# Xanthylic acid

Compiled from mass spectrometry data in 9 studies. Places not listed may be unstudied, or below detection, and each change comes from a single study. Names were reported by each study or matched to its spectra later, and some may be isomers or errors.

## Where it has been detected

- retina (Mus musculus) — 2 studies
- cultured cells (Saccharomyces cerevisiae) — 2 studies
- HEK293T cells (Homo sapiens) — 1 study
- podocytes (Mus musculus) — 1 study
- hematopoietic stem and progenitor cells (Mus musculus) — 1 study
- urine (Mus musculus) — 1 study
- extensor digitorum longus muscle (Mus musculus) — 1 study
- soleus muscle (Mus musculus) — 1 study

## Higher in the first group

- differentiated mouse podocyte cell line cells | Pgc1-alpha overexpression vs Tug1 knockdown alone | 3.6-fold (n=3)

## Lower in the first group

- met6 knockout Saccharomyces cerevisiae CEN.PK cells | 2 h methionine removal vs 0 h (methionine-supplemented) | 7.4-fold (n=3)
- met6 knockout Saccharomyces cerevisiae CEN.PK cells | 4 h methionine removal vs 0 h (methionine-supplemented) | 4.2-fold (n=3)
- met6 knockout Saccharomyces cerevisiae CEN.PK cells | 15 h methionine removal vs 0 h (methionine-supplemented) | 3.3-fold (n=3)
- SAM1 SAM2 double-knockout Saccharomyces cerevisiae cells (CEN.PK) | 6 h after SAM withdrawal vs 0 h | 2.2-fold (n=3)
- differentiated mouse podocyte cell line cells | Tug1 knockdown vs pLKO control | 9.3-fold (n=3)